Title: Pyruvic acid (entries 1 to 245 of 491)

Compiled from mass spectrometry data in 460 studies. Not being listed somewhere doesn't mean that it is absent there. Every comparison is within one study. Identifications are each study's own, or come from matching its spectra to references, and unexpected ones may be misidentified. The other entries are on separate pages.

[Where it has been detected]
blood plasma (Homo sapiens)	49 studies
liver (Mus musculus)	30 studies
blood serum (Mus musculus)	25 studies
blood plasma (Mus musculus)	23 studies
blood serum (Homo sapiens)	22 studies
heart (Mus musculus)	11 studies
feces (Homo sapiens)	9 studies
bone marrow-derived macrophages (Mus musculus)	8 studies
infected red blood cells (Plasmodium falciparum with Homo sapiens)	8 studies
cultured cells (Escherichia coli)	6 studies
kidney (Mus musculus)	6 studies
skeletal muscle (Mus musculus)	6 studies
cultured cells (Saccharomyces cerevisiae)	6 studies
cerebrospinal fluid (Homo sapiens)	5 studies
lung (Mus musculus)	5 studies
feces (Mus musculus)	5 studies
hippocampus (Mus musculus)	5 studies
liver (Rattus norvegicus)	5 studies
urine (Homo sapiens)	4 studies
MCF-7 cells (Homo sapiens)	4 studies
liver (Homo sapiens)	4 studies
red blood cells (Homo sapiens)	4 studies
K562 cells (Homo sapiens)	4 studies
brain (Mus musculus)	4 studies
spleen (Mus musculus)	4 studies
blood plasma (Rattus norvegicus)	4 studies
skeletal muscle (Bos taurus)	3 studies
MDA-MB-231 cells (Homo sapiens)	3 studies
cecal contents (Mus musculus)	3 studies
quadriceps muscle (Mus musculus)	3 studies
urine (Mus musculus)	3 studies
colon (Mus musculus)	3 studies
cortex (Mus musculus)	3 studies
heart (Rattus norvegicus)	3 studies
cultured cells (Salmonella enterica)	3 studies
L1 larva (Caenorhabditis elegans)	2 studies
larva (Danio rerio)	2 studies
whole body (Drosophila melanogaster)	2 studies
pancreas (Homo sapiens)	2 studies
MDA-MB-468 cells (Homo sapiens)	2 studies
fibroblasts (Homo sapiens)	2 studies
PC-3 cells (Homo sapiens)	2 studies
left ventricle (Homo sapiens)	2 studies
platelets (Homo sapiens)	2 studies
CAR T cells (Homo sapiens)	2 studies
U2OS cells (Homo sapiens)	2 studies
A375 cells (Homo sapiens)	2 studies
blood (Homo sapiens)	2 studies
HEK293T cells (Homo sapiens)	2 studies
leaf (Lactuca sativa)	2 studies
gastrocnemius muscle (Mus musculus)	2 studies
soleus muscle (Mus musculus)	2 studies
cerebrospinal fluid (Mus musculus)	2 studies
peritoneal macrophages (Mus musculus)	2 studies
cecum (Mus musculus)	2 studies
cerebral cortex (Mus musculus)	2 studies
spleen B cells (Mus musculus)	2 studies
microglia (Mus musculus)	2 studies
retina (Mus musculus)	2 studies
3T3-L1 cells (Mus musculus)	2 studies
frontal cortex (Mus musculus)	2 studies
hippocampus (Rattus norvegicus)	2 studies
right ventricle (Rattus norvegicus)	2 studies
cultured cells (Staphylococcus aureus)	2 studies
cultured cells (Streptococcus mutans)	2 studies
leaf (Zea mays)	2 studies
feces (microbial community with Homo sapiens)	2 studies
eggs (Aedes albopictus)	1 study
edible part (Allium cepa)	1 study
edible part (Allium sativum)	1 study
bulb (Allium sativum)	1 study
whole animal (Aphaenogaster picea)	1 study
root (Arabidopsis thaliana)	1 study
cultured cells (Auxenochlorella protothecoides)	1 study
merozoites (Babesia divergens)	1 study
cultured cells (Bacillus subtilis)	1 study
cultured cells (Beauveria bassiana)	1 study
blood serum (Bos indicus)	1 study
blood plasma (Bos taurus)	1 study
uterine fluid (Bos taurus)	1 study
aortic endothelial cells (Bos taurus)	1 study
hypocotyl explant (Brassica napus)	1 study
root (Brassica napus with Plasmodiophora brassicae)	1 study
duodenum (Canis lupus familiaris)	1 study
ileum (Canis lupus familiaris)	1 study
colon (Canis lupus familiaris)	1 study
rectum (Canis lupus familiaris)	1 study
blood serum (Canis lupus familiaris)	1 study
MDCK cells (Canis lupus familiaris)	1 study
edible part (Capsicum annuum)	1 study
liver (Danio rerio)	1 study
edible part (Daucus carota)	1 study
head (Drosophila melanogaster)	1 study
whole body (Drosophila pseudoobscura)	1 study
whole body (Drosophila sechellia)	1 study
whole body (Drosophila simulans)	1 study
larva (Duponchelia fovealis)	1 study
feces (Felis catus)	1 study
edible part (Fragaria x ananassa)	1 study
fruit (Fragaria x ananassa)	1 study
leaf (Gastrolobium bilobum)	1 study
cultured cells (Haemophilus influenzae)	1 study
latex (Hevea brasiliensis)	1 study
scalp (Homo sapiens)	1 study
glioma cells (Homo sapiens)	1 study
small airway epithelial cells (Homo sapiens with Human metapneumovirus)	1 study
HL-60 cells (Homo sapiens)	1 study
keratinocytes (Homo sapiens)	1 study
pancreatic cyst fluid (Homo sapiens)	1 study
induced neurons (Homo sapiens)	1 study
prostate (Homo sapiens)	1 study
lung fibroblasts (Homo sapiens)	1 study
muscle (Homo sapiens)	1 study
breast milk (Homo sapiens)	1 study
HepG2 cells (Homo sapiens)	1 study
blood serum (Homo sapiens with Plasmodium falciparum)	1 study
feces (Homo sapiens with microbial community)	1 study
jejunum lumen (Homo sapiens)	1 study
8988T cells (Homo sapiens)	1 study
HT-1080 cells (Homo sapiens)	1 study
HK-2 cells (Homo sapiens)	1 study
786-O cells (Homo sapiens)	1 study
786-M1A cells (Homo sapiens)	1 study
786-M2A cells (Homo sapiens)	1 study
HOG cells (Homo sapiens)	1 study
monocyte-derived macrophages (Homo sapiens)	1 study
monocyte-derived macrophages (Homo sapiens with Leishmania donovani)	1 study
midbrain organoids (Homo sapiens)	1 study
saliva (Homo sapiens)	1 study
intestinal lumen (Homo sapiens)	1 study
stool (Homo sapiens)	1 study
neutrophils (Homo sapiens)	1 study
hPSC-derived Schwann cells (Homo sapiens)	1 study
fallopian tube epithelial cells (Homo sapiens)	1 study
ovarian cancer cells (Homo sapiens)	1 study
BIN-67 cells (Homo sapiens)	1 study
UOK262 cells (Homo sapiens)	1 study
amniotic fluid (Homo sapiens)	1 study
brain organoids (Homo sapiens)	1 study
ICC21 cells (Homo sapiens)	1 study
prostate tumor xenograft (Homo sapiens with Mus musculus)	1 study
multiple myeloma cells (Homo sapiens)	1 study
SGBS cells (Homo sapiens)	1 study
SGBS adipocytes (Homo sapiens)	1 study
colorectal cancer cells (Homo sapiens)	1 study
KURAMOCHI cells (Homo sapiens)	1 study
xenograft tumor (Homo sapiens with Mus musculus)	1 study
CD8 CAR-T cells (Homo sapiens)	1 study
primary tumor (Homo sapiens)	1 study
metastatic tumor (Homo sapiens)	1 study
glioblastoma cells (Homo sapiens)	1 study
skin-derived cells (Homo sapiens)	1 study
BT-474 cells (Homo sapiens)	1 study
CAL-120 cells (Homo sapiens)	1 study
HCC1806 cells (Homo sapiens)	1 study
Hs 578T cells (Homo sapiens)	1 study
SUM159PT cells (Homo sapiens)	1 study
pulmonary artery smooth muscle cells (Homo sapiens)	1 study
MDA-MB-453 cells (Homo sapiens)	1 study
lymphoblastoid cells (Homo sapiens)	1 study
iPSC-derived cardiomyocytes (Homo sapiens)	1 study
A549 cells (Homo sapiens)	1 study
MIA PaCa-2 cells (Homo sapiens)	1 study
red blood cells (Homo sapiens with Plasmodium falciparum)	1 study
A375-VR cells (Homo sapiens)	1 study
red blood cells (Homo sapiens with Babesia divergens)	1 study
natural killer cells (Homo sapiens)	1 study
HEK293 cells (Homo sapiens)	1 study
cerebral cortex (Homo sapiens)	1 study
lymphoblastoid cell lines (Homo sapiens)	1 study
neural progenitor cells (Homo sapiens)	1 study
143B cells (Homo sapiens)	1 study
143B cells (Homo sapiens with Saccharomyces cerevisiae)	1 study
MDS-L cells (Homo sapiens)	1 study
glioma stem cells (Homo sapiens)	1 study
embryo (Hordeum vulgare)	1 study
edible part (Lactuca sativa)	1 study
seed (Lens culinaris)	1 study
blood plasma (Macaca mulatta)	1 study
brain (Mesocricetus auratus)	1 study
juvenile (Metacarcinus magister)	1 study
blood plasma (Mirounga angustirostris)	1 study
cultured cells (Mortierella alpina)	1 study
bone marrow (Mus musculus)	1 study
lung fibroblasts (Mus musculus)	1 study
feces (Mus musculus with Bacteroides acidifaciens)	1 study
NIH-3T3 cells (Mus musculus)	1 study
heart left ventricle (Mus musculus)	1 study
cecal contents (Mus musculus with Clostridioides difficile)	1 study
blood serum (Mus musculus with Pseudomonas aeruginosa)	1 study
tumor interstitial fluid (Mus musculus)	1 study
blood (Mus musculus)	1 study
kidney cortex (Mus musculus)	1 study
cecal contents (Mus musculus with Clostridium sporogenes)	1 study
feces (Mus musculus with Clostridium sporogenes)	1 study
soft tissue sarcoma (Mus musculus)	1 study
intestinal organoids (Mus musculus)	1 study
cecal contents (Mus musculus with Bacteroides thetaiotaomicron with Clostridium sporogenes with Escherichia coli)	1 study
cecal contents (Mus musculus with Bacteroides thetaiotaomicron with Clostridium sporogenes with Escherichia coli with Clostridioides difficile)	1 study
cecal contents (Mus musculus with Anaerostipes sp.)	1 study
cecal contents (Mus musculus with Citrobacter portucalensis)	1 study
feces (Mus musculus with Citrobacter portucalensis)	1 study
blood serum (Mus musculus with Bacteroides thetaiotaomicron with Collinsella aerofaciens with Eubacterium rectale with Parabacteroides distasonis with Edwardsiella tarda)	1 study
blood serum (Mus musculus with Citrobacter portucalensis)	1 study
urine (Mus musculus with Bacteroides thetaiotaomicron with Collinsella aerofaciens with Eubacterium rectale with Parabacteroides distasonis with Edwardsiella tarda)	1 study
urine (Mus musculus with Bacteroides thetaiotaomicron with Collinsella aerofaciens with Eubacterium rectale with Parabacteroides distasonis with Edwardsiella tarda with Clostridium sporogenes)	1 study
urine (Mus musculus with Bacteroides thetaiotaomicron)	1 study
urine (Mus musculus with Clostridium sporogenes)	1 study
blood plasma (Mus musculus with Plasmodium chabaudi)	1 study
podocytes (Mus musculus)	1 study
hypothalamus (Mus musculus)	1 study
medulla (Mus musculus)	1 study
midbrain (Mus musculus)	1 study
olfactory bulb (Mus musculus)	1 study
pons (Mus musculus)	1 study
thalamus (Mus musculus)	1 study
basal ganglia (Mus musculus)	1 study
CD4+ T cells (Mus musculus)	1 study
macrophages (Mus musculus)	1 study
macrophages (Mus musculus with Homo sapiens)	1 study
peritoneal macrophages (Mus musculus with Homo sapiens)	1 study
stress erythroid progenitors (Mus musculus)	1 study
red blood cells (Mus musculus)	1 study
duodenum (Mus musculus)	1 study
skeletal muscle (tibialis anterior) (Mus musculus)	1 study
skeletal muscle (upper arm) (Mus musculus)	1 study
4T1 cells (Mus musculus)	1 study
cecum (Mus musculus with Escherichia coli)	1 study
hematopoietic stem and progenitor cells (Mus musculus)	1 study
tumor-infiltrating neutrophils (Mus musculus)	1 study
intestinal epithelial cells (Mus musculus)	1 study
Fh1fl/fl cells (Mus musculus)	1 study
Fh1-/- cells (Mus musculus)	1 study
kidney epithelial cells (Mus musculus)	1 study
heart ventricle (Mus musculus)	1 study
subcutaneous adipose tissue (Mus musculus)	1 study
mesenchymal stem cells (Mus musculus)	1 study
alveolar macrophages (Mus musculus)	1 study
tumor-associated myeloid cells (Mus musculus)	1 study
blood CD8+ T cells (Mus musculus)	1 study
eye organoids (Mus musculus)	1 study
dorsal vagal complex (Mus musculus)	1 study
choroid plexus (Mus musculus)	1 study
peripheral blood mononuclear cells (Mus musculus)	1 study
spleen macrophages (Mus musculus)	1 study